# CLYBL citrate lyase beta like, Equus caballus

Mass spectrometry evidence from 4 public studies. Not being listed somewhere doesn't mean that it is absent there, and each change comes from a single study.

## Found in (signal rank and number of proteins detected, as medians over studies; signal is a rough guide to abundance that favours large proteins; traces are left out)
right ventricle: #290 of 4600 (1 study)
left ventricle: #370 of 3600 (2 studies, 310 to 430)
right atrium: #390 of 3900 (2 studies, 320 to 460)
left atrium: #440 of 3100 (3 studies, 330 to 790)
superficial digital flexor tendon: #2800 of 4600 (1 study)